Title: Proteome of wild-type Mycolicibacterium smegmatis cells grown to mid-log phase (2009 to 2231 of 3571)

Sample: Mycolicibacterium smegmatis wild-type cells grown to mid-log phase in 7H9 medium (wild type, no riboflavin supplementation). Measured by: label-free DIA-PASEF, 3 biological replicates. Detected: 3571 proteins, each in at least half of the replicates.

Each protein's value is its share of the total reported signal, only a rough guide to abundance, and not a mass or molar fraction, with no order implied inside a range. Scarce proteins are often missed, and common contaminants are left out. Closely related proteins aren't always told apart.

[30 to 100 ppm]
- L-arabinose isomerase (araA)
- shikimate-5-dehydrogenase (aroE)
- allophanate hydrolase (atzF)
- cob(II)yrinic acid a,c-diamide reductase (bluB)
- cytidylate kinase (cmk)
- precorrin-6Y C5,15-methyltransferase (decarboxylating) (cobL)
- Adenosine 5'-phosphosulfate reductase (cysH)
- Diaminopimelate epimerase (dapF)
- dCTP deaminase, dUMP-forming (dcd)
- Erythritol/L-threitol-binding protein (eltP)
- FAD-containing monooxygenase EthA (ethA)
- 2-amino-4-hydroxy-6- hydroxymethyldihydropteridine pyrophosphokinase (folK)
- Phosphoribosyl-AMP cyclohydrolase (hisI)
- [NiFe] hydrogenase maturation protein HypF (hypF)
- 4-diphosphocytidyl-2-C-methyl-D-erythritol kinase (ispE)
- Apolipoprotein N-acyltransferase (lnt)
- naphthoate synthase (menB)
- 5-methyltetrahydropteroyltriglutamate-- homocysteine S-methyltransferase (metE)
- tRNA-specific 2-thiouridylase MnmA (mnmA)
- Integral membrane bound transporter domain-containing protein (MSMEG_0090)
- taurine import ATP-binding protein TauB (MSMEG_0116)
- probable transcriptional regulatory protein (MSMEG_0120)
- mosc domain protein (MSMEG_0146)
- glutamine ABC transporter periplasmic-binding protein (MSMEG_0176)
- serine esterase, cutinase family protein (MSMEG_0194)
- acyl-CoA dehydrogenase, C- domain protein (MSMEG_0198)
- L-sorbosone dehydrogenase (MSMEG_0214)
- amidohydrolase 2 (MSMEG_0362)
- Uncharacterized protein (MSMEG_0416)
- GntR-family protein transcriptional regulator (MSMEG_0454)
- transcriptional regulator, GntR family protein (MSMEG_0480)
- intracellular protease, PfpI family protein (MSMEG_0536)
- antar domain protein (MSMEG_0542)
- aliphatic amidase (MSMEG_0566)
- hydrolase, carbon-nitrogen family protein (MSMEG_0571)
- bacterial regulatory protein, GntR family protein (MSMEG_0596)
- glutamate-1-semialdehyde 2,1-aminomutase (MSMEG_0661)
- transcriptional regulator, TetR family protein (MSMEG_0712)
- transcriptional regulator, MerR family protein (MSMEG_0713)
- Peptidase M50 (MSMEG_0758)
- Na+/H+ antiporter (MSMEG_0764)
- amino acid permease (MSMEG_0781)
- Bacterial extracellular solute-binding protein, family protein 3 (MSMEG_0787)
- acetyltransferase, gnat family protein (MSMEG_0830)
- Uncharacterized protein (MSMEG_0882)
- hydrolase, carbon-nitrogen family protein (MSMEG_0924)
- DUF2505 domain-containing protein (MSMEG_0926)
- aminotransferase, class V superfamily protein (MSMEG_0978)
- regulatory protein (MSMEG_1068)
- Hydrolase (MSMEG_1078)
- formyl-coenzyme A transferase (MSMEG_1154)
- dihydrodipicolinate synthetase (MSMEG_1156)
- Uncharacterized protein (MSMEG_1198)
- 3-oxoacyl-[acyl-carrier-protein] synthase 2 (MSMEG_1204)
- DUF2786 domain-containing protein (MSMEG_1225)
- sulfatase-modifying factor 1 (MSMEG_1226)
- DUF4007 domain-containing protein (MSMEG_1243)
- Uncharacterized protein (MSMEG_1253)
- DEAD/DEAH box helicase (MSMEG_1254)
- putative oxidoreductase (MSMEG_1291)
- guanine deaminase (MSMEG_1298)
- polysaccharide deacetylase family protein (MSMEG_1318)
- Glucokinase (MSMEG_1363)
- FAD dependent oxidoreductase domain-containing protein (MSMEG_1379)
- MmpL5 protein (MSMEG_1382)
- carveol dehydrogenase (MSMEG_1410)
- Putative S-adenosyl-L-methionine-dependent methyltransferase MSMEG_1481/MSMEI_1445 (MSMEG_1481)
- oxidoreductase (MSMEG_1566)
- D-xylose transport ATP-binding protein XylG (MSMEG_1705)
- short chain dehydrogenase (MSMEG_1894)
- isochorismate synthase DhbC (MSMEG_1925)
- hydrolase, alpha/beta fold family protein (MSMEG_1940)
- amidohydrolase 2 (MSMEG_1975)
- Uncharacterized protein (MSMEG_1999)
- stress responsive A/B Barrel Domain superfamily protein (MSMEG_2010)
- YceI like family protein (MSMEG_2065)
- glycerol operon regulatory protein (MSMEG_2125)
- phytoene dehydrogenase (MSMEG_2347)
- amino acid-binding ACT (MSMEG_2363)
- SnoaL-like domain-containing protein (MSMEG_2434)
- transketolase, central region (MSMEG_2467)
- DUF3500 domain-containing protein (MSMEG_2481)
- Uncharacterized protein (MSMEG_2500)
- hydrolase, alpha/beta fold family protein, putative (MSMEG_2517)
- DHH family protein (MSMEG_2630)
- putative hydrolase (MSMEG_2644)
- acetyltransferase, gnat family protein (MSMEG_2691)
- putative conserved membrane alanine rich protein (MSMEG_2696)
- glutamate permease (MSMEG_2726)
- Conserved hypothetical alanine and leucine rich protein (MSMEG_2746)
- acetyltransferase, GNAT family protein (MSMEG_2789)
- thioesterase family protein (MSMEG_2929)
- Mycothiol-dependent maleylpyruvate isomerase metal-binding domain-containing protein (MSMEG_2957)
- thiopurine S-methyltransferase (tpmt) superfamily protein (MSMEG_3041)
- Thioesterase-like superfamily protein (MSMEG_3261)
- transcriptional regulator, MarR family protein (MSMEG_3284)
- transcriptional regulator, CadC (MSMEG_3297)
- short-chain dehydrogenase/reductase SDR (MSMEG_3302)
- tryptophan synthase (MSMEG_3309)
- nitrilase/cyanide hydratase and apolipoprotein N-acyltransferase (MSMEG_3347)
- 2-deoxy-D-gluconate 3-dehydrogenase (MSMEG_3379)
- short chain dehydrogenase (MSMEG_3426)
- SAM-dependent methyltransferase (MSMEG_3430)
- NAD-dependent epimerase/dehydratase (MSMEG_3470)
- Peroxide stress protein YaaA (MSMEG_3500)
- enhanced intracellular survival protein (MSMEG_3513)
- 4-hydroxybenzoyl-CoA thioesterase (MSMEG_3534)
- Luciferase-like domain-containing protein (MSMEG_3544)
- ferric iron-binding periplasmic protein of ABC transporter (MSMEG_3636)
- cytochrome b561 family protein (MSMEG_3710)
- MutT/nudix family protein (MSMEG_3745)
- para-nitrobenzyl esterase (MSMEG_3848)
- Uncharacterized protein (MSMEG_3918)
- cation-transporting ATPase Pma1 (MSMEG_3926)
- DNA-binding protein (MSMEG_3976)
- transcriptional regulator, GntR family protein (MSMEG_3980)
- probable conserved integral membrane protein (MSMEG_4179)
- transcription regulator AmtR (MSMEG_4300)
- Low molecular weight protein-tyrosine-phosphatase (MSMEG_4309)
- alkyl hydroperoxide reductase/ Thiol specific antioxidant/ Mal allergen (MSMEG_4320)
- glycerol-3-phosphate dehydrogenase 1 (MSMEG_4332)
- beta-lactamase (MSMEG_4337)
- serine/threonine-protein kinase PknD (MSMEG_4366)
- ABC Fe3+-siderophores transporter, periplasmic binding protein (MSMEG_4561)
- DNA polymerase III, delta subunit (MSMEG_4572)
- DegV family protein (MSMEG_4577)
- phosphoglycerate mutase family protein (MSMEG_4579)
- DUF937 domain-containing protein (MSMEG_4631)
- molybdopterin-guanine dinucleotide biosynthesis protein A (MSMEG_4644)
- carbohydrate kinase, PfkB, putative (MSMEG_4647)
- GntR-family protein transcriptional regulator (MSMEG_4659)
- ABC transporter ATP-binding protein (MSMEG_4761)
- acyl-CoA dehydrogenase (MSMEG_4832)
- DUF4333 domain-containing protein (MSMEG_4894)
- ATP synthase I (MSMEG_4943)
- Uncharacterized protein (MSMEG_4965)
- uracil-DNA glycosylase superfamily protein (MSMEG_5031)
- tetratricopeptide repeat family protein (MSMEG_5088)
- Uncharacterized protein (MSMEG_5090)
- pyridoxamine 5'-phosphate oxidase family protein (MSMEG_5170)
- O-methyltransferase, putative (MSMEG_5173)
- carnitinyl-CoA dehydratase (MSMEG_5198)
- regulatory protein GntR, HTH (MSMEG_5201)
- esterase/lipase/thioesterase (MSMEG_5220)
- acyltransferase, ws/dgat/mgat subfamily protein (MSMEG_5242)
- Spermatogenesis-associated protein 20-like TRX domain-containing protein (MSMEG_5259)
- SAM-dependent methyltransferase (MSMEG_5310)
- glutamine ABC transporter, ATP-binding protein (MSMEG_5316)
- Polyketide cyclase / dehydrase and lipid transport (MSMEG_5401)
- transcriptional regulator, TetR family protein (MSMEG_5424)
- deoxyribonuclease (MSMEG_5440)
- Acetyltransferase Pat (MSMEG_5458)
- acetyltransferase, GNAT family protein (MSMEG_5469)
- 2-hydroxy-3-oxopropionate reductase (MSMEG_5477)
- transcriptional regulator (MSMEG_5566)
- clavaldehyde dehydrogenase (MSMEG_5568)
- 3-keto-5-aminohexanoate cleavage enzyme (MSMEG_5614)
- metallo-beta-lactamase family protein (MSMEG_5638)
- sensor-type histidine kinase PrrB (MSMEG_5663)
- HTH tetR-type domain-containing protein (MSMEG_5768)
- DoxX family protein (MSMEG_5816)
- DUF1707 domain-containing protein (MSMEG_5843)
- putative oxidoreductase (MSMEG_5857)
- sensor histidine kinase PhoR (MSMEG_5870)
- Mammalian cell entry protein (MSMEG_5894)
- virulence factor Mce family protein (MSMEG_5896)
- virulence factor Mce family protein (MSMEG_5900)
- Uncharacterized protein (MSMEG_5965)
- polysaccharide biosynthesis protein (MSMEG_5968)
- Spore protein YkvP/CgeB glycosyl transferase-like domain-containing protein (MSMEG_5969)
- RNA polymerase subunit sigma-70 (MSMEG_6005)
- short chain dehydrogenase (MSMEG_6011)
- putative acyl-CoA dehydrogenase (MSMEG_6041)
- Uncharacterized protein (MSMEG_6081)
- D-amino acid deaminase (MSMEG_6095)
- LpqG protein (MSMEG_6109)
- D-isomer specific 2-hydroxyacid dehydrogenase (MSMEG_6126)
- two-component system response regulator (MSMEG_6128)
- two-component sensor protein (MSMEG_6130)
- beta-lactamase related protein (MSMEG_6194)
- PknH-like extracellular domain-containing protein (MSMEG_6251)
- putative oxidoreductase (MSMEG_6264)
- para-nitrobenzyl esterase (MSMEG_6303)
- tRNA adenosine deaminase (MSMEG_6328)
- short-chain dehydrogenase/reductase SDR (MSMEG_6340)
- Uncharacterized protein (MSMEG_6450)
- nucleoside-diphosphate-sugar epimerase (MSMEG_6474)
- putative cytochrome P450 135B1 (MSMEG_6478)
- aldehyde dehydrogenase (MSMEG_6491)
- DUF427 domain-containing protein (MSMEG_6499)
- B12 binding domain protein (MSMEG_6542)
- putative enoyl-CoA hydratase (MSMEG_6558)
- methylmalonyl-CoA carboxyltransferase 12S subunit (MSMEG_6577)
- acyl-CoA dehydrogenase (MSMEG_6584)
- hydrolase of the alpha/beta superfamily protein (MSMEG_6597)
- S-(hydroxymethyl)glutathione dehydrogenase (MSMEG_6616)
- transcriptional regulator, GntR family protein, putative (MSMEG_6639)
- 6-aminohexanoate-cyclic-dimer hydrolase (MSMEG_6673)
- aldehyde dehydrogenase, thermostable (MSMEG_6687)
- putative glutamine-binding periplasmic protein (MSMEG_6692)
- putative oxidoreductase YdbC (MSMEG_6730)
- class II aldolase/adducin domain protein (MSMEG_6863)
- branched chain amino acid transport ATP-binding protein (MSMEG_6876)
- putative membrane protein (MSMEG_6902)
- UPF0301 protein MSMEG_6921/MSMEI_6732 (MSMEG_6921)
- Secreted protein (MSMEG_6928)
- Endonuclease NucS (nucS)
- protocatechuate 3,4-dioxygenase, beta subunit (pcaH)
- Pyridoxal 5'-phosphate synthase subunit PdxT (pdxT)
- GDP-mannose-dependent alpha-(1-6)-phosphatidylinositol monomannoside mannosyltransferase (pimB)
- Orotidine 5'-phosphate decarboxylase (pyrF)
- RecBCD enzyme subunit RecC (recC)
- RecBCD enzyme subunit RecD (recD)
- Sensory transduction protein RegX3 (regX3)
- ribosomal-protein-alanine acetyltransferase (rimI)
- ribonuclease P protein component (rnpA)
- Holliday junction branch migration complex subunit RuvB (ruvB)
- Putative ESX-1 scaffolding and assembly protein SaeC (saeC)
- Sec-independent protein translocase protein TatB (tatB)
- Topoisomerase subunit TopoN (topoN)
- urease accessory protein UreG (ureG)
- Ribonuclease VapC (vapC)
- exodeoxyribonuclease III (xth)